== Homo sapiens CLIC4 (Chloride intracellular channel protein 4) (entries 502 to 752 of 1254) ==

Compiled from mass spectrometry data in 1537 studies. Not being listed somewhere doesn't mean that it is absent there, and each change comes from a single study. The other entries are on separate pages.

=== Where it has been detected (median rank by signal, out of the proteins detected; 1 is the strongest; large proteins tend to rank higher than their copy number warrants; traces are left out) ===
- subcutaneous adipose tissue [rank 780 of 3100 (4 studies, 390 to 1200)]
- HEK293T cells [rank 1000 of 5400 (44 studies, middle half 690 to 1500)]
- KM12L4a cells [rank 1100 of 5600 (1 study)]
- macrophages [rank 850 of 3600 (2 studies, 450 to 1200)]
- kidney organoids [rank 870 of 3800 (2 studies, 510 to 1200)]
- cerebral cortex [rank 1000 of 5500 (5 studies, 800 to 1900)]
- retina [rank 900 of 4100 (2 studies, 560 to 1200)]
- JeKo-1 cells [rank 1100 of 5500 (1 study)]
- jejunal enteroids [rank 1200 of 6700 (1 study)]
- iPSC-derived neural stem cells [rank 550 of 1500 (1 study)]
- valve interstitial cells [rank 1200 of 7600 (1 study)]
- tumor-associated macrophages [rank 970 of 4700 (2 studies, 780 to 1200)]
- breast [rank 930 of 4200 (4 studies, 400 to 1800)]
- inner annulus fibrosus [rank 450 of 970 (1 study)]
- thyroid gland [rank 910 of 4000 (3 studies, 850 to 1100)]
- endometrium [rank 910 of 4000 (1 study)]
- H1975 cells [rank 800 of 3000 (1 study)]
- adipocytes [rank 890 of 3700 (2 studies, 470 to 1300)]
- SNU-C5 cells (Homo sapiens with Escherichia coli) [rank 1400 of 9100 (1 study)]
- LP-1 cells [rank 1300 of 8100 (1 study)]
- HaCaT cells [rank 1000 of 4900 (6 studies, 850 to 2400)]
- Huh7 cells [rank 1200 of 7200 (11 studies, middle half 980 to 2200)]
- brainstem organoids [rank 810 of 3000 (1 study)]
- PL-21 cells [rank 1100 of 5700 (1 study)]
- outer annulus fibrosus [rank 580 of 1500 (1 study)]
- lymph node [rank 670 of 2000 (1 study)]
- U937 cells [rank 1100 of 5400 (6 studies, 560 to 1300)]
- cortical organoids [rank 1000 of 4800 (5 studies, 490 to 1600)]
- hippocampal graft (Homo sapiens with Mus musculus) [rank 1300 of 7600 (1 study)]
- peripheral blood leukocytes [rank 960 of 4100 (1 study)]
- iPSC-derived dopaminergic neurons [rank 1400 of 8800 (1 study)]
- KM12C cells [rank 1200 of 6800 (1 study)]
- KG-1 cells [rank 1200 of 6000 (1 study)]
- HCCLM3 cells [rank 1200 of 5800 (1 study)]
- alveolar type 2 epithelial cells [rank 780 of 2600 (1 study)]
- HEK293A cells [rank 1000 of 4400 (1 study)]
- HBEC3-KT cells [rank 1100 of 4600 (1 study)]
- glioblastoma stem cells [rank 840 of 2900 (2 studies, 370 to 1300)]
- SUIT-2 cells [rank 740 of 2300 (2 studies, 520 to 960)]
- liver [rank 1100 of 4700 (19 studies, middle half 930 to 1400)]
- GSC456 glioblastoma stem cells [rank 1300 of 7000 (1 study)]
- SW1710 cells [rank 790 of 2500 (1 study)]
- cancer cell lines [rank 1300 of 6900 (2 studies, 710 to 1900)]
- SCC13 cells [rank 1000 of 4400 (1 study)]
- amniotic fluid cells [rank 660 of 1800 (3 studies, 580 to 960)]
- A549 cells (Homo sapiens with Influenza A virus) [rank 1300 of 7100 (4 studies, 1200 to 2600)]
- right atrial appendage [rank 990 of 3900 (1 study)]
- ME-1 cells [rank 1200 of 5800 (1 study)]
- muscle-tendon tissue [rank 870 of 3000 (1 study)]
- maternal-fetal contact region [rank 560 of 1200 (1 study)]
- anus [rank 810 of 2600 (1 study)]
- LNCaP-abl cells [rank 690 of 1900 (1 study)]
- liver metastasis [rank 1300 of 7000 (1 study)]
- VL-17A cells [rank 1300 of 6100 (1 study)]
- alveoli [rank 600 of 1400 (1 study)]
- uterine fluid [rank 800 of 2400 (1 study)]
- midbrain organoids [rank 1100 of 4400 (2 studies, 1000 to 1100)]
- IMR-32 cells [rank 910 of 3200 (1 study)]
- Kasumi-1 cells [rank 1100 of 4500 (3 studies, 860 to 1400)]
- SNU-C5 cells [rank 1500 of 8000 (1 study)]
- colon mucosa [rank 1000 of 3700 (4 studies, 560 to 1100)]
- 786-O cells [rank 660 of 1600 (1 study)]
- AMO-1 cells [rank 1000 of 3900 (2 studies, 880 to 1200)]
- EGI-1 cells [rank 1200 of 5800 (1 study)]
- ventricular zone [rank 830 of 2600 (1 study)]
- Caco-2 cells (Homo sapiens with Severe acute respiratory syndrome coronavirus 2) [rank 1200 of 5100 (4 studies, 930 to 1400)]
- brain [rank 1200 of 5100 (3 studies, 470 to 1200)]
- meninges [rank 870 of 2800 (2 studies, 720 to 1000)]
- SQ20B cells [rank 940 of 3200 (1 study)]
- UPMD2 cells [rank 930 of 3200 (1 study)]
- SiHa cells (Homo sapiens with Human papillomavirus type 16) [rank 1000 of 3900 (1 study)]
- SW480 cells [rank 1300 of 6500 (9 studies, middle half 830 to 1700)]
- cervical squamous cell carcinoma cells [rank 1300 of 6300 (1 study)]
- RD cells (Homo sapiens with Enterovirus A71) [rank 850 of 2600 (1 study)]
- A549 cells [rank 1300 of 6300 (28 studies, middle half 1100 to 1800)]
- rectal cancer [rank 1100 of 4000 (1 study)]
- MO3.13 cells [rank 720 of 1800 (4 studies, 480 to 1100)]
- proximal tubular epithelial cells [rank 1300 of 6400 (1 study)]
- bronchoalveolar lavage fluid [rank 620 of 1400 (2 studies, 520 to 720)]
- thyroid [rank 740 of 1900 (2 studies, 640 to 830)]
- HT-29 cells [rank 1400 of 7100 (6 studies, 730 to 3900)]
- Huh7 cells (Homo sapiens with Severe acute respiratory syndrome coronavirus 2) [rank 1300 of 5900 (2 studies, 640 to 1900)]
- TEX cells [rank 1400 of 6800 (1 study)]
- Caco-2 cells [rank 1200 of 4900 (6 studies, 320 to 1600)]
- CCRF-CEM cells [rank 1000 of 3600 (1 study)]
- Mast97 cells [rank 1600 of 8700 (1 study)]
- induced neurons [rank 1300 of 5900 (5 studies, 1000 to 2600)]
- circulating osteoprogenitor cells [rank 910 of 2900 (1 study)]
- frontal cortex [rank 1000 of 3500 (6 studies, 430 to 1400)]
- iPSC-derived microglia [rank 1200 of 4800 (4 studies, 620 to 1800)]
- 3D intestinal model [rank 560 of 1100 (1 study)]
- chronic lymphocytic leukemia cells [rank 1100 of 3800 (3 studies, 710 to 1600)]
- A549-hACE2 cells (Homo sapiens with Severe acute respiratory syndrome coronavirus 2) [rank 1400 of 6700 (1 study)]
- SW480 and SW620 cells [rank 1100 of 3700 (1 study)]
- A549-hACE2 cells [rank 1400 of 6700 (1 study)]
- temporal cortex [rank 1200 of 4800 (2 studies, 1000 to 1400)]
- B cells [rank 950 of 2900 (3 studies, 730 to 1400)]
- T-REx-293 cells [rank 1500 of 7100 (2 studies, 1400 to 1600)]
- monocytes (Homo sapiens with Zika virus) [rank 940 of 2800 (1 study)]
- NUGC cells [rank 840 of 2200 (1 study)]
- MOLM-13 cells [rank 1200 of 4800 (4 studies, 870 to 1400)]
- tubulointerstitium [rank 640 of 1300 (1 study)]
- LM3 cells [rank 1300 of 5300 (1 study)]
- sensorimotor cortex [rank 1000 of 3200 (1 study)]
- skin [rank 1100 of 3400 (9 studies, middle half 890 to 1300)]
- MAST109 cells [rank 1700 of 8700 (1 study)]
- 22Rv1 cells [rank 1300 of 5200 (7 studies, 230 to 2500)]
- craniopharyngioma [rank 1100 of 3600 (1 study)]
- ACHN cells [rank 1100 of 3400 (1 study)]
- dermal interstitial fluid [rank 650 of 1300 (1 study)]
- NCI-H2030 cells [rank 1400 of 5600 (2 studies)]
- K562 cells [rank 1400 of 6100 (21 studies, middle half 1100 to 2000)]
- 293T cells [rank 1400 of 5400 (2 studies, 890 to 1800)]
- metastatic pancreatic ductal adenocarcinoma tumor [rank 1500 of 7000 (1 study)]
- HSB-2 cells [rank 1100 of 3300 (1 study)]
- D283 Med cells [rank 1800 of 9600 (1 study)]
- Expi293F cells [rank 1100 of 3400 (1 study)]
- breast tumor [rank 1100 of 3200 (9 studies, middle half 760 to 1500)]
- cerebellum [rank 1100 of 3700 (5 studies, 1000 to 2500)]
- cultured adipocytes [rank 1400 of 6000 (1 study)]
- fibroblasts (Homo sapiens with Human betaherpesvirus 5) [rank 1500 of 6900 (1 study)]
- T47D cells [rank 1200 of 4300 (8 studies, middle half 630 to 1700)]
- 3D intestinal model (Homo sapiens with Entamoeba histolytica) [rank 660 of 1200 (1 study)]
- mural thrombus [rank 780 of 1700 (1 study)]
- peripheral blood mononuclear cells [rank 1400 of 5900 (5 studies, 310 to 2500)]
- H1792 cells [rank 1000 of 2900 (1 study)]
- epithelium overlying fibroblastic foci [rank 940 of 2500 (1 study)]
- A549-ACE2 cells (Homo sapiens with Severe acute respiratory syndrome-related coronavirus) [rank 1400 of 5700 (1 study)]
- A549-ACE2 cells (Homo sapiens with Severe acute respiratory syndrome coronavirus 2) [rank 1400 of 5700 (3 studies, 900 to 1500)]
- A549 cells (Homo sapiens with Simian adenovirus Y25 with Severe acute respiratory syndrome coronavirus 2) [rank 1500 of 6400 (1 study)]
- pleura [rank 1400 of 5500 (1 study)]
- Flp-In T-REx 293 cells [rank 1700 of 8300 (1 study)]
- bone marrow plasma cells [rank 1400 of 4900 (2 studies, 1300 to 1400)]
- Huh1 cells [rank 1500 of 5900 (2 studies, 1000 to 1900)]
- left atrial appendage [rank 900 of 2200 (1 study)]
- middle temporal gyrus [rank 1100 of 3200 (1 study)]
- primary hepatocytes [rank 1400 of 4900 (3 studies, 1100 to 1400)]
- triple-negative breast cancer cells [rank 920 of 2300 (1 study)]
- A549-ACE2 cells [rank 1500 of 5700 (3 studies, 900 to 1800)]
- BT12 cells [rank 950 of 2400 (1 study)]
- SNU-423 cells [rank 1600 of 6600 (1 study)]
- skin tumor [rank 1600 of 6500 (1 study)]
- SW1463 cells [rank 1800 of 8600 (1 study)]
- MCF-7 cells [rank 1300 of 4600 (30 studies, middle half 1100 to 1700)]
- skull bone marrow [rank 1300 of 4300 (1 study)]
- RKO cells [rank 1400 of 5200 (9 studies, middle half 850 to 1500)]
- lymphoblastoid cells [rank 1200 of 3600 (2 studies, 860 to 1500)]
- pancreatic cancer cells [rank 1600 of 6300 (3 studies, 1100 to 2400)]
- entorhinal cortex [rank 1400 of 4800 (1 study)]
- 143B cells [rank 1400 of 4500 (1 study)]
- monocytes [rank 1100 of 2900 (4 studies, 960 to 1800)]
- OCI-AML2 cells [rank 1500 of 5200 (2 studies, 1400 to 1600)]
- NP/inner annulus fibrosus [rank 650 of 990 (1 study)]
- SET-2 cells [rank 1600 of 5900 (1 study)]
- bone marrow reticulocytes [rank 860 of 1700 (1 study)]
- HepaRG cells [rank 970 of 2200 (3 studies, 960 to 1100)]
- pheochromocytoma cells [rank 1200 of 3600 (1 study)]
- KG-1a cells [rank 1600 of 6000 (1 study)]
- neutrophils [rank 1300 of 3800 (2 studies, 640 to 1900)]
- LS174T cells [rank 1400 of 4700 (2 studies, 1100 to 1800)]
- sperm [rank 1300 of 4000 (7 studies, 600 to 2800)]
- ileum [rank 1200 of 3500 (1 study)]
- lymph node perfusate [rank 810 of 1500 (1 study)]
- 293T cells (Homo sapiens with Severe acute respiratory syndrome coronavirus 2) [rank 1800 of 7600 (1 study)]
- cerebrospinal fluid [rank 680 of 1000 (2 studies, 520 to 840)]
- embryoid bodies [rank 1800 of 7200 (1 study)]
- HSC-6 cells [rank 1200 of 3200 (1 study)]
- P12-ICHIKAWA cells [rank 1200 of 3300 (1 study)]
- pancreatic tumor epithelium [rank 1200 of 3200 (1 study)]
- liver spheroids [rank 1600 of 5900 (1 study)]
- HPB-ALL cells [rank 1200 of 3200 (1 study)]
- AsPC-1 cells [rank 1400 of 4000 (3 studies, 940 to 1600)]
- ascending colon [rank 1000 of 2300 (1 study)]
- blood [rank 1300 of 3400 (1 study)]
- iPSC-derived skeletal muscle cells [rank 740 of 1200 (1 study)]
- parietal cortex [rank 1300 of 3700 (1 study)]
- Calu-3 cells [rank 1900 of 7400 (2 studies, 1600 to 2100)]
- OCI-AML5 cells [rank 1700 of 5900 (1 study)]
- pancreatic cancer cell lines [rank 1300 of 3500 (1 study)]
- MDA-MB-435 cells [rank 990 of 2000 (1 study)]
- pancreas [rank 1300 of 3600 (6 studies, 1100 to 2800)]
- C1R cells [rank 1000 of 2200 (1 study)]
- Burkitt lymphoma tumor [rank 1500 of 4900 (1 study)]
- LNCaP cells [rank 1700 of 6000 (7 studies, 720 to 1900)]
- MOLT-4 cells [rank 1700 of 5600 (2 studies, 1000 to 2300)]
- transplanted colon organoids [rank 1500 of 4700 (1 study)]
- KBM-7 cells [rank 1900 of 7500 (1 study)]
- OE19 cells [rank 1300 of 3200 (1 study)]
- motor cortex [rank 1200 of 3000 (1 study)]
- SW48 cells [rank 1300 of 3400 (1 study)]
- UT-7 cells [rank 1700 of 5900 (1 study)]
- U1 cells (Homo sapiens with Human immunodeficiency virus 1) [rank 1800 of 6400 (1 study)]
- KCNR cells [rank 2100 of 8700 (1 study)]
- acute myeloid leukemia cells [rank 1500 of 4300 (1 study)]
- epidermis [rank 980 of 1900 (1 study)]
- A549 cells (Homo sapiens with Severe acute respiratory syndrome coronavirus 2) [rank 1400 of 4100 (4 studies, 880 to 1700)]
- RH36 cells [rank 1500 of 4300 (1 study)]
- SW620 cells [rank 1600 of 5000 (6 studies, 580 to 2100)]
- epiretinal membrane [rank 770 of 1200 (1 study)]
- MOLT-16 cells [rank 1300 of 3400 (1 study)]
- ABC-1 cells [rank 1300 of 3300 (1 study)]
- MM6 cells [rank 1800 of 5900 (1 study)]
- MNT-1 cells [rank 1800 of 5800 (2 studies)]
- pancreatic ductal adenocarcinoma cells [rank 880 of 1400 (1 study)]
- skin mast cells [rank 1300 of 2900 (1 study)]
- T2 cells [rank 1600 of 4700 (1 study)]
- hepatocyte spheroids [rank 1300 of 3200 (3 studies, 1200 to 1400)]
- urine [rank 1100 of 2200 (3 studies, 1100 to 1300)]
- hepatocytes [rank 1400 of 3500 (7 studies, 1100 to 2000)]
- pancreatic neuroendocrine neoplasm [rank 2000 of 7000 (1 study)]
- Calu-3 cells (Homo sapiens with Severe acute respiratory syndrome coronavirus 2) [rank 2000 of 7400 (4 studies, 1500 to 2500)]
- Mono-Mac-6 cells [rank 1800 of 6000 (1 study)]
- blood serum [rank 860 of 1300 (1 study)]
- vertebra bone marrow [rank 1800 of 5400 (1 study)]
- oral squamous cell carcinoma [rank 1600 of 4600 (1 study)]
- ovary [rank 1400 of 3600 (2 studies, 1100 to 1800)]
- jejunal mucosa [rank 1900 of 6400 (1 study)]
- low-grade serous ovarian cancer cells [rank 1400 of 3400 (1 study)]
- OCI-AML3 cells [rank 1600 of 4300 (3 studies, 610 to 1600)]
- lymphoma cell lines [rank 2300 of 9100 (1 study)]
- temporal lobe [rank 1500 of 3800 (1 study)]
- SF188 cells [rank 1300 of 2800 (1 study)]
- cortical plate [rank 1300 of 2600 (1 study)]
- SIG-M5 cells [rank 1900 of 5800 (1 study)]
- tear fluid [rank 1300 of 2800 (4 studies, 990 to 2200)]
- brain organoids (Homo sapiens with Oropouche virus) [rank 1800 of 5200 (1 study)]
- testis [rank 1900 of 5700 (1 study)]
- pancreatic islets [rank 1700 of 4700 (3 studies, 1100 to 1700)]
- tonsil [rank 1500 of 3600 (2 studies, 1100 to 1900)]
- SUP-T1 cells [rank 1400 of 3100 (1 study)]
- esophagus [rank 1700 of 4600 (4 studies, 290 to 3700)]
- PEER cells [rank 1500 of 3400 (1 study)]
- PLB-985 cells [rank 2000 of 5900 (1 study)]
- soleus muscle [rank 1700 of 4700 (2 studies, 1300 to 2200)]
- skin-derived mast cells [rank 1600 of 4100 (1 study)]
- adrenal gland [rank 2000 of 6300 (3 studies, 1100 to 2700)]
- colorectal adenoma [rank 1900 of 5200 (2 studies, 1100 to 2600)]
- iPSC-derived cortical neurons [rank 1900 of 5500 (2 studies, 710 to 3100)]
- adipose tissue mast cells [rank 1400 of 3000 (1 study)]
- BT-20 cells [rank 2000 of 6000 (2 studies, 850 to 3200)]
- spleen [rank 1500 of 3200 (1 study)]
- A549 cells (Homo sapiens with Human adenovirus C serotype 5) [rank 2000 of 5600 (1 study)]
- SK-BR-3 cells [rank 2000 of 5600 (3 studies, 1500 to 2200)]
- CA1 region of hippocampus [rank 1900 of 5300 (1 study)]
- SKM-1 cells [rank 2000 of 6000 (1 study)]
- peripheral blood leukemia cells [rank 2000 of 5600 (3 studies, 1800 to 2500)]
- MUTZ-3 cells [rank 1700 of 4200 (1 study)]
- dentate gyrus [rank 1800 of 4900 (1 study)]
- PL45 cells [rank 1300 of 2500 (1 study)]
- hematopoietic stem cells [rank 1600 of 3500 (1 study)]
- patient-derived tumoroids [rank 2200 of 6600 (1 study)]